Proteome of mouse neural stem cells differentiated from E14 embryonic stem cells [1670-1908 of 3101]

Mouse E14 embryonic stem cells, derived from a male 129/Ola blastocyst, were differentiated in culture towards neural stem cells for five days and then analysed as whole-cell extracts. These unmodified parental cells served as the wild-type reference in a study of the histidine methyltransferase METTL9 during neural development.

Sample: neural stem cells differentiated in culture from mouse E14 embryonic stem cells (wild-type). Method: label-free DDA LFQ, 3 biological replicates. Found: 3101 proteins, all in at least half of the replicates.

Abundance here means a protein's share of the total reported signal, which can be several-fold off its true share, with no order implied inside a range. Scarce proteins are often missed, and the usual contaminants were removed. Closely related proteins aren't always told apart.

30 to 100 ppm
L-aminoadipate-semialdehyde dehydrogenase-phosphopantetheinyl transferase (Aasdhppt); Medium-chain specific acyl-CoA dehydrogenase, mitochondrial (Acadm); ADP-ribosylhydrolase ARH1 (Adprh); S-adenosylhomocysteine hydrolase-like protein 1 (Ahcyl1/Ahcyl2); Apoptosis-inducing factor 1, mitochondrial (Aifm1); AH receptor-interacting protein (Aip); Aflatoxin B1 aldehyde reductase member 2 (Akr7a2); AP-2 complex subunit alpha-1 (Ap2a1); ADP-ribosylation factor 6 (Arf6); Rho GTPase-activating protein 35 (Arhgap35); Rho guanine nucleotide exchange factor 2 (Arhgef2); Armadillo repeat-containing protein 10 (Armc10); Actin-related protein 2/3 complex subunit 1A (Arpc1a); Histone chaperone ASF1A (Asf1a); Atlastin-3 (Atl3); V-type proton ATPase subunit d 1 (Atp6v0d1); Tyrosine-protein kinase BAZ1B (Baz1b); Myc box-dependent-interacting protein 1 (Bin1); Golgi-resident adenosine 3',5'-bisphosphate 3'-phosphatase (Bpnt2).
Protein BRICK1 (Brk1); Carbonic anhydrase 3 (Ca3); Cell adhesion molecule 1 (Cadm1); Cell cycle and apoptosis regulator protein 2 (Ccar2); Coiled-coil domain-containing protein 25 (Ccdc25); Coiled-coil domain-containing protein 43 (Ccdc43); PAT complex subunit CCDC47 (Ccdc47); Coiled-coil domain-containing protein 6 (Ccdc6); G2/mitotic-specific cyclin-B1 (Ccnb1); Centrin-2 (Cetn2/Cetn1); Cilia- and flagella-associated protein 251 (Cfap251); Chromatin assembly factor 1 subunit A (Chaf1a); Chromosome alignment-maintaining phosphoprotein 1 (Champ1); CDGSH iron-sulfur domain-containing protein 1 (Cisd1); Cytoskeleton-associated protein 4 (Ckap4); Cytoskeleton-associated protein 5 (Ckap5); CLIP-associating protein 2 (Clasp2); CCR4-NOT transcription complex subunit 3 (Cnot3); Coilin (Coil).
Coatomer subunit gamma-2 (Copg2); Coronin-1B (Coro1b); Cleavage and polyadenylation specificity factor subunit 7 (Cpsf7); Cysteine and glycine-rich protein 2 (Csrp2); C-terminal-binding protein 1 (Ctbp1); Transcriptional repressor CTCF (Ctcf); Cathepsin Z (Ctsz); Cullin-3 (Cul3); Spliceosome-associated protein CWC27 homolog (Cwc27); CWF19-like protein 1 (Cwf19l1); Coxsackievirus and adenovirus receptor homolog (Cxadr); mRNA-decapping enzyme 1A (Dcp1a); Probable ATP-dependent RNA helicase DDX52 (Ddx52); Dimethyladenosine transferase (Dimt1); DnaJ homolog subfamily A member 3, mitochondrial (Dnaja3); DnaJ homolog subfamily B member 1 (Dnajb1); DnaJ homolog subfamily B member 6 (Dnajb6); DnaJ homolog subfamily C member 3 (Dnajc3); Deoxyhypusine hydroxylase (Dohh).
tRNA-dihydrouridine(47) synthase [NAD(P)(+)]-like (Dus3l); Translation initiation factor eIF2B subunit alpha (Eif2b1); Eukaryotic initiation factor 4A-II (Eif4a2); Eukaryotic translation initiation factor 4E-binding protein 1 (Eif4ebp1); Protein enabled homolog (Enah); Endoplasmic reticulum-Golgi intermediate compartment protein 1 (Ergic1); Endoplasmic reticulum metallopeptidase 1 (Ermp1); Exosome complex component MTR3 (Exosc6); Fatty acyl-CoA reductase 1 (Far1); L-fucose kinase (Fcsk); Squalene synthase (Fdft1); Protein flightless-1 homolog (Flii); RNA-binding protein FXR2 (Fxr2); FXYD domain-containing ion transport regulator 6 (Fxyd6); GA-binding protein alpha chain (Gabpa); Galactokinase (Galk1); Glycine cleavage system H protein, mitochondrial (Gcsh); Rab GDP dissociation inhibitor alpha (Gdi1); Glutaminase kidney isoform, mitochondrial (Gls).
Glypican-4 (Gpc4); Glycerol-3-phosphate dehydrogenase 1-like protein (Gpd1l); Growth factor receptor-bound protein 7 (Grb7); Gelsolin (Gsn); General transcription factor IIE subunit 1 (Gtf2e1); General transcription factor 3C polypeptide 5 (Gtf3c5); GTP-binding protein 1 (Gtpbp1); Histone deacetylase 2 (Hdac2); Haloacid dehalogenase-like hydrolase domain-containing protein 2 (Hdhd2); HEAT repeat-containing protein 3 (Heatr3); Probable E3 ubiquitin-protein ligase HERC4 (Herc4); Hepatocyte growth factor-regulated tyrosine kinase substrate (Hgs); Histone PARylation factor 1 (Hpf1); Integrator complex subunit 3 (Ints3); Importin-8 (Ipo8); Pre-mRNA-splicing factor ISY1 homolog (Isy1); Junction plakoglobin (Jup); Histone acetyltransferase KAT8 (Kat8); Lysine-specific histone demethylase 1A (Kdm1a).
Kinesin-like protein KIF2A (Kif2a); Endoribonuclease LACTB2 (Lactb2); Laminin subunit beta-1 (Lamb1); Lysosome-associated membrane glycoprotein 2 (Lamp2); Ragulator complex protein LAMTOR5 (Lamtor5); Protein lin-7 homolog C (Lin7c); Microtubule-actin cross-linking factor 1, isoforms 1/2/3/4 (Macf1); Amine oxidase [flavin-containing] A (Maoa); Dual specificity mitogen-activated protein kinase kinase 2 (Map2k2); Microfibrillar-associated protein 1B (Mfap1b/Mfap1a); Mid1-interacting protein 1 (Mid1ip1); MOB kinase activator 1A (Mob1a/Mob1b); M-phase phosphoprotein 6 (Mphosph6); 3-mercaptopyruvate sulfurtransferase (Mpst); Large ribosomal subunit protein uL22m (Mrpl22); Large ribosomal subunit protein mL40 (Mrpl40); Small ribosomal subunit protein mS27 (Mrps27); RNA-binding protein Musashi homolog 1 (Msi1); Metastasis-associated protein MTA1 (Mta1).
Unconventional myosin-Va (Myo5a); NEDD8-activating enzyme E1 regulatory subunit (Nae1); Nicastrin (Ncstn); NADH dehydrogenase [ubiquinone] 1 alpha subcomplex subunit 13 (Ndufa13); NADH dehydrogenase [ubiquinone] iron-sulfur protein 3, mitochondrial (Ndufs3); NADH dehydrogenase [ubiquinone] iron-sulfur protein 8, mitochondrial (Ndufs8); Nestin (Nes); Nucleolar complex protein 2 homolog (Noc2l); BOS complex subunit NOMO1 (Nomo1); Nitric oxide synthase-interacting protein (Nosip); Nuclear protein localization protein 4 homolog (Nploc4); Nuclear receptor-binding protein (Nrbp1); Ribosome biogenesis protein NSA2 homolog (Nsa2); 5'(3')-deoxyribonucleotidase, cytosolic type (Nt5c); Cytosolic purine 5'-nucleotidase (Nt5c2); NudC domain-containing protein 1 (Nudcd1); Nuclear pore complex protein Nup214 (Nup214); Nucleoporin NUP35 (Nup35); Nucleolar and spindle-associated protein 1 (Nusap1).
Nuclear valosin-containing protein-like (Nvl); OCIA domain-containing protein 1 (Ociad1); Origin recognition complex subunit 3 (Orc3); Osteoclast-stimulating factor 1 (Ostf1); Poly(A) polymerase alpha (Papola); Partitioning defective 6 homolog beta (Pard6b); Protein-L-isoaspartate(D-aspartate) O-methyltransferase (Pcmt1); PDZ domain-containing protein 11 (Pdzd11); PHD finger protein 6 (Phf6); Peroxisomal sarcosine oxidase (Pipox); Phosphomannomutase 2 (Pmm2); Pyridoxine-5'-phosphate oxidase (Pnpo); DNA polymerase delta catalytic subunit (Pold1); DNA-directed RNA polymerase II subunit RPB2 (Polr2b); DNA-directed RNA polymerase II subunit RPB11 (Polr2j); POU domain, class 2, transcription factor 1 (Pou2f1/Pou2f3/Pou2f2); Inorganic pyrophosphatase 2, mitochondrial (Ppa2); Peptidyl-prolyl cis-trans isomerase E (Ppie); Protein phosphatase 1 regulatory subunit 14B (Ppp1r14b).
Serine/threonine-protein phosphatase 4 regulatory subunit 1 (Ppp4r1); Protein regulator of cytokinesis 1 (Prc1); DNA primase small subunit (Prim1); Interferon-inducible double-stranded RNA-dependent protein kinase activator A (Prkra); Protein arginine N-methyltransferase 3 (Prmt3); Pre-mRNA-processing factor 6 (Prpf6); Proteasome activator complex subunit 1 (Psme1); Small ribosomal subunit protein mS39 (Ptcd3); Protein tyrosine phosphatase type IVA 2 (Ptp4a2/Ptp4a1); Glycogen phosphorylase, brain form (Pygb); Splicing factor C9orf78 homolog (Q3TQI7); Ras-related protein Rab-18 (Rab18); Geranylgeranyl transferase type-2 subunit alpha (Rabggta); Ras-related protein Ral-B (Ralb); Ras-related protein Rap-2b (Rap2b); RNA-binding protein 12 (Rbm12); Recombining binding protein suppressor of hairless (Rbpj); E3 ubiquitin-protein ligase RNF114 (Rnf114); RNA-binding protein with serine-rich domain 1 (Rnps1).
Ribonuclease P protein subunit p38 (Rpp38); Regulation of nuclear pre-mRNA domain-containing protein 1A (Rprd1a); Ribosome-binding protein 1 (Rrbp1); RNA 3'-terminal phosphate cyclase (RtcA); Replication termination factor 2 (Rtf2); Spliceosome associated factor 3, U4/U6 recycling protein (Sart3); Secretory carrier-associated membrane protein 3 (Scamp3); Protein scribble homolog (Scrib); Protein SDA1 homolog (Sdad1); SEC23-interacting protein (Sec23ip); Sentrin-specific protease 3 (Senp3); Sodium-coupled neutral amino acid symporter 2 (Slc38a2); Large neutral amino acids transporter small subunit 1 (Slc7a5); Sorting nexin-6 (Snx6); Sterol O-acyltransferase 1 (Soat1); Kinetochore protein Spc24 (Spc24); Kinetochore protein Spc25 (Spc25); Signal recognition particle receptor subunit beta (Srprb); Cohesin subunit SA-2 (Stag2).
Signal transducing adapter molecule 2 (Stam2); Succinate--CoA ligase [GDP-forming] subunit beta, mitochondrial (Suclg2); Transcription initiation factor TFIID subunit 7 (Taf7); F-box-like/WD repeat-containing protein TBL1X (Tbl1x); Transducin beta-like protein 3 (Tbl3); FAST kinase domain-containing protein 4 (Tbrg4); THO complex subunit 5 homolog (Thoc5); Mitochondrial import inner membrane translocase subunit Tim23 (Timm23); Mitochondrial import inner membrane translocase subunit Tim8 B (Timm8b); Transmembrane 9 superfamily member 4 (Tm9sf4); Thiopurine S-methyltransferase (Tpmt); Pachytene checkpoint protein 2 homolog (Trip13); Thyroid receptor-interacting protein 6 (Trip6); Telomerase RNA component interacting RNase (Trir); tRNA (adenine(58)-N(1))-methyltransferase non-catalytic subunit TRM6 (Trmt6); CCA tRNA nucleotidyltransferase 1, mitochondrial (Trnt1); TSC22 domain family protein 1 (Tsc22d1/Tsc22d3/Tsc22d4); Tubulin gamma-1 chain (Tubg1/Tubg2); Twinfilin-1 (Twf1).
Thioredoxin-like protein 4A (Txnl4a); UDP-N-acetylhexosamine pyrophosphorylase-like protein 1 (Uap1l1); NEDD8-activating enzyme E1 catalytic subunit (Uba3); Ubiquitin-like modifier-activating enzyme 6 (Uba6); Ubiquitin-protein ligase E3A (Ube3a); Ubiquitin-like protein 4A (Ubl4a); Putative E3 ubiquitin-protein ligase UBR7 (Ubr7); Nucleolar transcription factor 1 (Ubtf); UBX domain-containing protein 7 (Ubxn7); Protein unc-119 homolog B (Unc119b); General vesicular transport factor p115 (Uso1); Probable U3 small nucleolar RNA-associated protein 11 (Utp11); U3 small nucleolar RNA-associated protein 15 homolog (Utp15); Vacuolar protein-sorting-associated protein 25 (Vps25); Vacuolar protein sorting-associated protein 26A (Vps26a); Actin nucleation-promoting factor WASL (Wasl); WW domain-binding protein 2 (Wbp2); WD repeat-containing protein 3 (Wdr3); tRNA (guanine-N(7)-)-methyltransferase non-catalytic subunit WDR4 (Wdr4).
WD repeat domain phosphoinositide-interacting protein 2 (Wipi2); Pre-mRNA-splicing factor SYF1 (Xab2); Xaa-Pro aminopeptidase 1 (Xpnpep1); Exportin-T (Xpot); Transcriptional repressor protein YY1 (Yy1); Zinc finger RNA-binding protein (Zfr); Zinc finger matrin-type protein 2 (Zmat2); Zinc finger protein 593 (Znf593); Zinc finger protein ZPR1 (Zpr1); Zinc finger Ran-binding domain-containing protein 2 (Zranb2); Zyxin (Zyx).